Title: RASSF2 – Ras association domain-containing protein 2 in Homo sapiens

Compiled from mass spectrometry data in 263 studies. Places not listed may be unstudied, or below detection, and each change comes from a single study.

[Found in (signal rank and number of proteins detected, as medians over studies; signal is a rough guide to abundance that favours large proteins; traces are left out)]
- mature monocyte-derived dendritic cells: rank 600 of 3800 (1 study)
- monocyte-derived mature dendritic cells: rank 620 of 3900 (1 study)
- neutrophils: rank 590 of 2900 (5 studies, 550 to 1400)
- monocyte-derived mature dendritic cells (Homo sapiens with Human alphaherpesvirus 1): rank 690 of 3900 (1 study)
- blood neutrophils: rank 700 of 3900 (8 studies, middle half 680 to 770)
- monocyte-derived mature dendritic cells (Homo sapiens with Human alphaherpesvirus 2): rank 710 of 3900 (1 study)
- mature monocyte-derived dendritic cells (Homo sapiens with human herpesvirus 1): rank 710 of 3800 (1 study)
- mature monocyte-derived dendritic cells (Homo sapiens with human herpesvirus 2): rank 750 of 3800 (1 study)
- memory T cells: rank 1000 of 5500 (1 study)
- B cells: rank 910 of 4400 (2 studies, 860 to 960)
- naive T cells: rank 1100 of 5400 (1 study)
- sputum: rank 770 of 2600 (1 study)
- CD4+CCR6+ T cells: rank 1100 of 5000 (1 study)
- naive B cells: rank 980 of 3300 (2 studies, 880 to 1100)
- chronic lymphocytic leukemia cells: rank 1100 of 3800 (3 studies, 1000 to 1700)
- leukemic stem/progenitor cells: rank 1600 of 7800 (1 study)
- kidney cortex: rank 570 of 960 (1 study)
- conventional CD4+ T cells: rank 1000 of 3000 (1 study)
- CD3+ T cells: rank 1100 of 3100 (1 study)
- intermediate monocytes: rank 1300 of 4100 (1 study)
- monocytes (Homo sapiens with Zika virus): rank 1100 of 2800 (1 study)
- mobilized peripheral blood CD34+ cells: rank 1900 of 8300 (1 study)
- KBM-7 cells: rank 1900 of 7500 (1 study)
- T cells: rank 1400 of 4000 (5 studies, 970 to 2200)
- glioma stem cells: rank 2000 of 7000 (3 studies, 1200 to 4700)
- CD8+ CAR-T cells: rank 1900 of 6400 (1 study)
- CD8+ T cells: rank 1100 of 2100 (1 study)
- regulatory T cells: rank 1300 of 3100 (1 study)
- CD4+ T cells: rank 2100 of 7700 (3 studies, 1300 to 5100)
- OCI-Ly1 cells: rank 2100 of 7900 (1 study)
- neural progenitor cells: rank 2100 of 7300 (3 studies, 1900 to 3200)
- peripheral blood mononuclear cells: rank 1900 of 5900 (5 studies, 810 to 2100)
- U1 cells (Homo sapiens with Human immunodeficiency virus 1): rank 2000 of 6400 (1 study)
- CD34+ hematopoietic stem/progenitor cells: rank 2000 of 7000 (1 study)
- low-density neutrophils: rank 1400 of 3200 (1 study)
- monocytes: rank 1300 of 2900 (4 studies, 950 to 1900)
- OCI-AML2 cells: rank 1800 of 5200 (2 studies, 1300 to 2300)
- PL-21 cells: rank 1900 of 5700 (1 study)
- iPSC-derived microglia: rank 2000 of 6500 (3 studies, 1800 to 2200)
- lymphoblastoid cells: rank 1500 of 3600 (2 studies, 1500 to 1600)
- B-ALL cells: rank 1100 of 1800 (1 study)
- CD4+ CAR-T cells: rank 1800 of 5100 (1 study)
- vertebra bone marrow: rank 1900 of 5400 (1 study)
- peripheral blood leukocytes: rank 1700 of 4100 (1 study)
- AML blasts: rank 2000 of 5800 (2 studies, 1400 to 2600)
- microglia: rank 2300 of 7200 (1 study)
- U937 cells: rank 2100 of 5800 (5 studies, 870 to 3000)
- skin mast cells: rank 1500 of 2900 (1 study)
- THP-1 cells: rank 2200 of 6100 (10 studies, middle half 1300 to 3100)
- SIG-M5 cells: rank 2200 of 5800 (1 study)
- bone marrow plasma cells: rank 2200 of 5900 (1 study)
- iPSC-derived neuronal cells: rank 2500 of 7600 (1 study)
- monocyte-derived macrophages: rank 2200 of 5700 (4 studies, 1800 to 2300)
- telencephalic organoids: rank 2200 of 5900 (1 study)
- umbilical cord blood: rank 1400 of 2200 (1 study)
- SEM cells: rank 2600 of 8100 (1 study)
- iPSC-derived dopaminergic neurons: rank 2800 of 8800 (1 study)
- MV4-11 cells: rank 2400 of 6300 (6 studies, 1400 to 4200)
- AML cells: rank 2300 of 5800 (4 studies, 1400 to 3300)
- adipose tissue mast cells: rank 1600 of 3000 (1 study)
- NALM-6 cells: rank 2700 of 8100 (1 study)
- gingival crevicular fluid (Homo sapiens with microbial community): rank 1500 of 2500 (1 study)
- macrophages: rank 1900 of 3900 (1 study)
- JJN-3 cells: rank 2800 of 8400 (1 study)
- Ramos cells: rank 2300 of 5500 (4 studies, 1800 to 2800)
- spleen: rank 1800 of 3200 (1 study)
- differentiated neural progenitor cells: rank 2400 of 5900 (1 study)
- JeKo-1 cells: rank 2400 of 5500 (1 study)
- skin-derived mast cells: rank 2100 of 4100 (1 study)
- NB4 cells: rank 2300 of 4900 (2 studies, 2200 to 2400)
- TEX cells: rank 2700 of 6800 (1 study)
- endothelial colony forming cells: rank 3000 of 8300 (1 study)
- HL-60 cells: rank 2500 of 5700 (3 studies, 1700 to 3100)
- pelvis bone marrow: rank 2500 of 5500 (1 study)
- EOL-1 cells: rank 2500 of 5900 (1 study)
- T2 cells: rank 2300 of 4700 (1 study)
- iPSC-derived macrophages: rank 2200 of 4500 (4 studies, 1800 to 2600)
- KG-1 cells: rank 2600 of 6000 (1 study)
- MUTZ-3 cells: rank 2200 of 4200 (1 study)
- HMy2.C1R cells: rank 3000 of 7700 (1 study)
- A549 cells (Homo sapiens with Simian adenovirus Y25 with Severe acute respiratory syndrome coronavirus 2): rank 2800 of 6400 (1 study)
- Burkitt lymphoma tumor: rank 2400 of 4900 (1 study)
- ME-1 cells: rank 2600 of 5800 (1 study)
- SKM-1 cells: rank 2700 of 6000 (1 study)
- GSC456 glioblastoma stem cells: rank 2900 of 7000 (1 study)
- blastocyst: rank 2700 of 5800 (1 study)
- OCI-AML5 cells: rank 2700 of 5900 (1 study)
- PLB-985 cells: rank 2800 of 5900 (1 study)
- MRC-5 cells: rank 2800 of 5900 (1 study)
- RS4;11 cells: rank 2800 of 5800 (1 study)
- glioblastoma stem cells: rank 2200 of 3400 (1 study)
- RC-K8 cells: rank 3300 of 7800 (1 study)
- D283 Med cells: rank 3700 of 9600 (1 study)
- THP-1 macrophages: rank 2800 of 5600 (3 studies, 1400 to 3700)
- vertebra: rank 2800 of 5700 (1 study)
- induced regulatory T cells: rank 2200 of 3500 (1 study)
- peripheral blood leukemia cells: rank 2800 of 5700 (2 studies, 2700 to 3000)
- LGG275 astrocytoma cells: rank 2800 of 5300 (1 study)
- liver metastasis: rank 3200 of 7000 (1 study)
- lung tumor: rank 3200 of 6800 (2 studies, 2600 to 3800)
- dental pulp stem cells: rank 2600 of 4400 (1 study)
- Mono-Mac-6 cells: rank 3000 of 6000 (1 study)
- MRC-5 cells (Homo sapiens with Simian adenovirus Y25 with Severe acute respiratory syndrome coronavirus 2): rank 3100 of 5900 (1 study)
- ML-2 cells: rank 3000 of 5800 (1 study)
- melanoma: rank 3400 of 7300 (1 study)
- MOLM-13 cells: rank 3500 of 7600 (2 studies, 2700 to 4300)
- MOLT-4 cells: rank 3000 of 5600 (2 studies, 2700 to 3300)
- A549-hACE2 cells: rank 3300 of 6700 (1 study)
- A549-hACE2 cells (Homo sapiens with Severe acute respiratory syndrome coronavirus 2): rank 3300 of 6700 (1 study)
- OCI-AML3 cells: rank 2700 of 4300 (3 studies, 2600 to 3200)
- A549 cells: rank 3500 of 7300 (15 studies, middle half 2800 to 4200)
- glioblastoma cells: rank 3400 of 6800 (2 studies, 3000 to 3800)
- MM6 cells: rank 3200 of 5900 (1 study)
- MM.1S cells: rank 3100 of 5600 (4 studies, 2800 to 5100)
- pelvis: rank 3100 of 5400 (1 study)
- tonsil: rank 2900 of 5000 (1 study)
- pancreatic tumor: rank 3800 of 8200 (2 studies, 3000 to 4600)
- cortical organoids: rank 3300 of 6100 (1 study)
- skull: rank 3000 of 5100 (1 study)
- dermal microvascular endothelial cells: rank 3400 of 6500 (1 study)
- iPSC-derived neurons: rank 3900 of 8200 (2 studies, 3400 to 4300)
- LX-2 cells: rank 3700 of 7300 (2 studies, 2700 to 4600)
- double-positive cells: rank 3300 of 5800 (1 study)
- SD-1 cells: rank 3200 of 5700 (1 study)
- JHOC-5 cells: rank 3100 of 5100 (1 study)
- BT-20 cells: rank 3900 of 8100 (1 study)
- cerebral organoids: rank 3800 of 7500 (3 studies, 3500 to 4500)
- lung: rank 4300 of 9800 (2 studies, 4000 to 4700)
- sperm: rank 3100 of 5000 (3 studies, 2100 to 3400)
- THP-1 macrophages (Homo sapiens with Vaccinia virus): rank 3800 of 7200 (1 study)
- neurons: rank 3500 of 5800 (1 study)
- iPSC-derived neural cells: rank 4200 of 8300 (1 study)
- IGROV1 cells: rank 3300 of 5200 (1 study)
- A-498 cells: rank 4000 of 7400 (1 study)
- Jurkat cells: rank 4000 of 7200 (8 studies, middle half 3600 to 4800)
- induced neurons: rank 4200 of 7600 (3 studies, 3500 to 4800)
- SET-2 cells: rank 3800 of 5900 (1 study)
- embryonic stem cells: rank 4700 of 9000 (3 studies, 3700 to 5400)
- HUVEC: rank 4600 of 8500 (1 study)
- HEK293 cells: rank 4400 of 7900 (4 studies, 4100 to 6700)
- A549-ACE2 cells (Homo sapiens with Severe acute respiratory syndrome coronavirus 2): rank 4000 of 6300 (1 study)
- cardiac endothelial cells: rank 4600 of 8400 (1 study)
- A549-ACE2 cells: rank 4000 of 6300 (1 study)
- iPSC-derived astrocytes (Homo sapiens with JC polyomavirus): rank 4500 of 7600 (1 study)
- neural stem cells: rank 4700 of 8400 (2 studies, 3100 to 6300)
- induced pluripotent stem cells: rank 4700 of 8100 (3 studies, 4400 to 5300)
- HEK293 Flp-In cells: rank 4800 of 8400 (1 study)
- MEG-01 cells: rank 4500 of 7400 (1 study)
- RCC4 cells: rank 4200 of 6300 (1 study)
- embryoid bodies: rank 5200 of 9500 (1 study)
- ovarian tumor: rank 4600 of 7300 (3 studies, 4200 to 6000)
- blood outgrowth endothelial cells: rank 5000 of 8300 (1 study)
- white matter: rank 4600 of 6900 (1 study)
- foreskin fibroblasts: rank 4700 of 7200 (1 study)
- A549 cells (Homo sapiens with Influenza A virus): rank 5300 of 8800 (2 studies, 4700 to 5800)
- medulloblastoma: rank 5000 of 7700 (2 studies, 4800 to 5300)
- HEK293T cells: rank 5200 of 8300 (2 studies, 3800 to 6700)
- aortic endothelial cells: rank 5400 of 8600 (1 study)
- U2OS cells: rank 5100 of 7600 (5 studies, 4400 to 5900)
- medulloblastoma tumor: rank 5300 of 8300 (1 study)
- SH-SY5Y cells: rank 5600 of 8900 (4 studies, 5200 to 6400)
- colorectal tumor: rank 6000 of 10000 (1 study)
- liver endothelial cells: rank 5500 of 8400 (1 study)
- MEL202 R625G-DEG cells: rank 5500 of 7900 (1 study)
- NCI-H929 cells: rank 5800 of 8500 (1 study)
- lung endothelial cells: rank 5800 of 8500 (1 study)
- brain endothelial cells: rank 5900 of 8500 (1 study)
- head and neck squamous cell carcinoma tumor: rank 6200 of 9200 (1 study)
- 1321N1 cells: rank 6700 of 11000 (1 study)
- PC-3 cells: rank 6100 of 9000 (1 study)

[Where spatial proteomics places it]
- cytosol: U2OS cells, HEK293 cells, iNeurons, A549 cells

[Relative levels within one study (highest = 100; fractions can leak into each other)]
- haematopoietic and lymphoid cancer cell lines 100, kidney cancer cell lines 61, biliary tract cancer cell lines 56, bone cancer cell lines 20, down to pancreas cancer cell lines 6
- BT-20 cells 100, HCC1143 cells 34, HCC1419 cells 33, CAL-51 cells 29, down to T47D cells 20
- HCC1599 cells 100, HCC2157 cells 87, HCC1937 cells 48, MDA-MB-231 cells 40, down to MDA-MB-453 cells 27
- embryoid bodies 100, foreskin fibroblasts 64, embryonic stem cells 51
- PL-21 cells 100, SIG-M5 cells 81, OCI-AML2 cells 77, NB4 cells 70, down to Kasumi-1 cells 7
- TALL-104 cells 100, SUP-B15 cells 75, 380 cells 75, COG-LL-356h cells 72, down to RPMI-8402 cells 20
- HLF cells 100, HLE cells 85, HuH-6 cells 55, PH5CH hepatocytes 33, down to Huh7 cells 1
- PH5CM-LTb1 cells 100, PH5CH-LTm cells 57, HLF cells 52, HLE cells 44, down to Huh7 cells 1
- MOLM-16 cells 100, NOMO-1 cells 95, K562 cells 12

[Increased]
- osteogenic induction for 14 days vs growth medium (day 0), mock control cells, in human ASC/TERT1 adipose-derived mesenchymal stem cells carrying an empty vector: quantified only in mock day 14 (n=3)
- osteogenic induction for 14 days vs growth medium (day 0), control shRNA cells, in human ASC/TERT1 adipose-derived mesenchymal stem cells carrying a control shRNA vector: quantified only in shCtrl day 14 (n=3)
- TWS119 (7 µmol/L) vs DMSO, in chronically stimulated human primary CD8+ T cells expanded in culture: 3.7-fold (n=3)
- doxycycline-induced EWSR1-ERG knockdown vs untreated, in human CHLA-25 Ewing sarcoma cells with doxycycline-inducible EWSR1-ERG shRNA: 1.7-fold (n=3)
- cortical organoids (IDMA medium) vs undifferentiated iPSCs, in 10-week cortical organoids differentiated from human induced pluripotent stem cells vs human induced pluripotent stem cells (UCLiOO017-A-1 line): 3.1-fold (n=3)
- cortical organoids (BrainPhys medium) vs undifferentiated iPSCs, in 10-week cortical organoids differentiated from human induced pluripotent stem cells vs human induced pluripotent stem cells (UCLiOO017-A-1 line): 4-fold (n=3)
- embryoid body differentiation vs undifferentiated stem cells, in embryoid bodies differentiated from human H9 embryonic stem cells vs human H9 embryonic stem cells: 1.4-fold (n=3)
- embryoid body differentiation vs undifferentiated stem cells, in embryoid bodies differentiated from human HS980 embryonic stem cells vs human HS980 embryonic stem cells: 1.9-fold (n=3)
- doxycycline-induced EWSR1-FLI1 knockdown vs untreated, in human EW-7 Ewing sarcoma cells with doxycycline-inducible EWSR1-FLI1 shRNA: 2.6-fold (n=3)
- gefitinib-resistant HCC827/GR vs parental HCC827, in human HCC827 lung adenocarcinoma cells: 1.7-fold (n=3)
- chronic heat stress 39 °C for 4 days vs 37 °C, Hsp90β knockout, in human HEK293T cells: 1.7-fold (n=3)
- day 6 vs day 0 of neuronal differentiation, in H9 human embryonic stem cells differentiating into induced neurons by NGN2 induction: 1.8-fold (n=2)
- day 8 vs day 0 of neuronal differentiation, in H9 human embryonic stem cells differentiating into induced neurons by NGN2 induction: 1.8-fold (n=2)
- day 10 vs day 0 of neuronal differentiation, in H9 human embryonic stem cells differentiating into induced neurons by NGN2 induction: 1.7-fold (n=2)
- day 12 vs day 0 of neuronal differentiation, in H9 human embryonic stem cells differentiating into induced neurons by NGN2 induction: 1.4-fold (n=2)
- ATG12 knockout vs wild type, in human H9 embryonic stem cell-derived induced neurons at day 20 of differentiation: 1.3-fold (n=4)
- day 7 of neuronal induction vs undifferentiated iPSCs, in human iPSC-derived cells carrying doxycycline-inducible NGN2, cultured feeder-free: 1.9-fold (n=3)
- day 14 of neuronal induction vs undifferentiated iPSCs, in human iPSC-derived cells carrying doxycycline-inducible NGN2, cultured feeder-free: 2.4-fold (n=3)
- day 17 of differentiation vs day 0, in human induced pluripotent stem cells differentiated into keratinocytes in culture: 2.1-fold (n=5)
- day 3 of neuronal differentiation vs undifferentiated iPSCs, in human KOLF2.1J iPSCs differentiated into neurons in culture: 1.9-fold (n=5)
- day 7 of neuronal differentiation vs undifferentiated iPSCs, in human KOLF2.1J iPSCs differentiated into neurons in culture: 1.7-fold (n=5)
- day 10 of neuronal differentiation vs undifferentiated iPSCs, in human KOLF2.1J iPSCs differentiated into neurons in culture: 1.9-fold (n=5)
- day 14 of neuronal differentiation vs undifferentiated iPSCs, in human KOLF2.1J iPSCs differentiated into neurons in culture: 1.6-fold (n=5)
- CTL019 CAR-T cells (3 days) vs no CAR-T cells, non-targeting control, in human JeKo-1 mantle cell lymphoma cells with CRISPR activation: 1.8-fold (n=3)
- differentiated vs undifferentiated, wild type, in human SH-SY5Y neuroblastoma cells: 2.5-fold (n=3)
- FT671 vs DMSO, undifferentiated, in human SH-SY5Y neuroblastoma cells: 4.6-fold (n=3)
- periprosthetic joint infection vs non-infectious arthroplasty failure, in sonicate fluid from arthroplasty components removed at revision surgery from people: 9.1-fold (n=24)
- 2% DMSO vs N2B27 medium without DMSO, in human naive pluripotent stem cells differentiated in 2D culture toward trophectoderm: 3.5-fold

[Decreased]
- adrenocortical tumour vs normal adrenal tissue, in adrenal gland tissue from children: 2-fold (n=32)
- EBV infection (2 days) vs uninfected, in primary B cells isolated from human peripheral blood and cultured: 1.3-fold (n=3)
- EBV infection (4 days) vs uninfected, in primary B cells isolated from human peripheral blood and cultured: 1.6-fold (n=3)
- EBV infection (7 days) vs uninfected, in primary B cells isolated from human peripheral blood and cultured: 1.9-fold (n=3)
- EBV infection (14 days) vs uninfected, in primary B cells isolated from human peripheral blood and cultured: 2.2-fold (n=3)
- EBV infection (28 days) vs uninfected, in primary B cells isolated from human peripheral blood and cultured: 2.6-fold (n=3)
- FBL knockdown vs scrambled control, 96 h, in cultured human cells: 1.8-fold (n=3)
- conversion into adipocyte-like cells vs non-converted fibroblasts, in normal human dermal fibroblasts cultured in vitro: 3.9-fold (n=6)
- doxycycline-induced EWSR1-FLI1 knockdown vs untreated, in human EW-22 Ewing sarcoma cells with doxycycline-inducible EWSR1-FLI1 shRNA: 1.9-fold (n=3)
- HSV-1 infection 36 h vs 0 h, in human gingival fibroblasts cultured in vitro: 2-fold (n=3)
- HSV-1 infection 48 h vs 0 h, in human gingival fibroblasts cultured in vitro: 1.8-fold (n=3)
- HSV-1 infection 72 h vs 0 h, in human gingival fibroblasts cultured in vitro: 1.9-fold (n=3)
- BRG1 knockout after 8 months vs early time point, in human HCT116 colorectal cancer cells: 2-fold (n=2)
- auxin-induced UPF1 depletion (15 h) vs DMSO, in human HCT116 cells with auxin-inducible degron-tagged UPF1: 2.1-fold (n=5)
- auxin-induced UPF1 depletion (24 h) vs DMSO, in human HCT116 cells with auxin-inducible degron-tagged UPF1: 1.7-fold (n=4)
- COX6B1 knockout vs wild type, in human HEK293 cells: quantified only in Wild type (n=3)
- hypoxia (1% O2, 1 week) vs normoxia (21% O2), in human HEK293 wild-type cells: 1.7-fold (n=3)
- day 1 vs day 0 of neuronal differentiation, in H9 human embryonic stem cells differentiating into induced neurons by NGN2 induction: 1.4-fold (n=2)
- iPSC 201B7 vs parental dermal fibroblasts, in human induced pluripotent stem cells 201B7 vs human dermal fibroblasts HDF1388 in culture: 4-fold (n=3)
- passage 0 vs day 17 of differentiation, in human induced pluripotent stem cells differentiated into keratinocytes in culture: quantified only in Day 17 (n=5)
- M1 macrophages vs monocytes, in monocyte-derived myeloid cells from healthy human blood donors vs monocytes from healthy human blood donors: 1.8-fold (n=3)
- long-term estrogen-deprived (LTED) vs parental, both serum-starved and unstimulated, in human MCF7 breast cancer cells: quantified only in parental 0 min (n=3)
- tamoxifen-resistant (TAMR) vs parental, both serum-starved and unstimulated, in human MCF7 breast cancer cells: quantified only in parental 0 min (n=3)
- long-term estrogen-deprived (LTED) cells in their own estrogen-free medium vs parental cells in normal medium, in human MCF7 breast cancer cells: quantified only in parental (n=3)
- tamoxifen-resistant (TAMR) cells with 4-hydroxytamoxifen vs parental cells in normal medium, in human MCF7 breast cancer cells: quantified only in parental (n=3)
- E14 (1 µM, 18 h) vs DMSO, in human MM.1S multiple myeloma cells: 1.6-fold (n=4)
- 100 nM crenolanib vs DMSO control, in extracellular vesicles secreted by human MOLM-14 acute myeloid leukemia cells: 2.4-fold (n=3)
- 10 nM crenolanib plus 50 nM HPI-1 vs DMSO control, in extracellular vesicles secreted by human MOLM-14 acute myeloid leukemia cells: 2-fold (n=3)
- M1 polarization (LPS + IFN-gamma) vs M2 polarization (IL-4 + IL-13), in in vitro polarized macrophages derived from blood monocytes of healthy donors: 2-fold (n=3)
- CAF-induced MDSC vs immature dendritic cells, in monocyte-derived myeloid cells from healthy human blood donors: 4-fold (n=3)
- doxycycline-induced CDS2 knockout vs DMSO vehicle, in human OMM2.5 uveal melanoma cells expressing Cas9 with a doxycycline-inducible CDS2 sgRNA: 1.4-fold (n=3)
- 12 h after enzymatic dissociation vs undissociated monolayer, in human induced pluripotent stem cell-derived retinal pigment epithelium monolayers: 1.3-fold (n=3)
- rosiglitazone vs DMSO (8 days), in in vitro differentiated human SGBS adipocytes: 1.9-fold (n=3)
- primary ciliary dyskinesia vs cystic fibrosis before therapy, in sputum of adults and adolescents: 1.6-fold (n=29)
- chronic vs acute stimulation at day 6, in in vitro stimulated primary human T cells: 2.8-fold (n=3)
- chronic vs acute stimulation at day 8, in in vitro stimulated primary human T cells: 3.2-fold (n=3)
- Semliki Forest virus infection vs mock, in human THP-1 cells: 2-fold (n=4)
- PMA-differentiated M0 macrophages vs undifferentiated THP-1 monocytes, in PMA-differentiated human THP-1 macrophages vs human THP-1 cells: 1.7-fold (n=3)
- BAP1 overexpression vs control, in trophoblast organoids derived from human trophoblast stem cells: 2.4-fold (n=3)
- temozolomide for 21 days vs untreated, in human U251 glioblastoma cells under continuous temozolomide treatment: 1.6-fold (n=5)
- laminar shear stress vs static, in human umbilical vein endothelial cells (HUVEC) cultured under flow or static conditions: 1.9-fold (n=4)
- laminar vs oscillatory shear stress, in human umbilical vein endothelial cells (HUVEC) cultured under flow or static conditions: 2-fold (n=4)
- TBXT-inhibiting DARPin D4 vs control DARPin E3_5, both with non-targeting sgRNA, in human UM-Chor1 chordoma cells expressing Cas9: 3.4-fold (n=3)
- TBXT-inhibiting DARPin D4 vs control DARPin E3_5, both with IGFBP3 knockout, in human UM-Chor1 chordoma cells expressing Cas9: 2.2-fold (n=3)

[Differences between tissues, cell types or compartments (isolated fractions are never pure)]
- nucleus vs cytosol, resting cells, in Homo sapiens CD4+ T cells: 4.3-fold lower (n=3)
- membrane/organelle fraction vs cytosol, resting cells, in Homo sapiens CD4+ T cells: 3.3-fold lower (n=3)
- foreskin fibroblasts vs H9 embryonic stem cells, in Homo sapiens: 1.4-fold higher (n=3)
- immortalized HCMEC/D3 cells vs primary HBMVEC, in Homo sapiens: 2.1-fold lower (n=3)
- HepG2 cells vs PH5CH hepatocytes, in Homo sapiens: 5.9-fold lower (n=3)
- HLE cells vs PH5CH hepatocytes, in Homo sapiens: 2.6-fold higher (n=3)
- low-density vs normal-density neutrophils, both from G-CSF-treated donors, in Homo sapiens: 2.3-fold lower (n=6)
- low-density vs normal-density neutrophils, both after surgery, in Homo sapiens: 3.4-fold lower (n=4)
- regulatory T cells vs conventional CD4+ T cells, in Homo sapiens: 1.6-fold lower (n=3)

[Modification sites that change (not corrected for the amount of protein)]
- S145 phosphorylation (P50749): SCF (8 min) vs untreated, in human skin-derived mast cells cultured from skin: 2.5-fold lower (n=3)
- S145 phosphorylation (P50749): SCF (8 min) vs untreated, in human skin-derived mast cells cultured from foreskin tissue: 2.5-fold lower (n=3)
- S145 phosphorylation (P50749): 4 days vs 0 min of differentiation, in human pluripotent stem cells differentiating into cerebral organoids: 2.1-fold higher (n=4)
- S145 phosphorylation (P50749): 8 days vs 0 min of differentiation, in human pluripotent stem cells differentiating into cerebral organoids: 3.7-fold higher (n=4)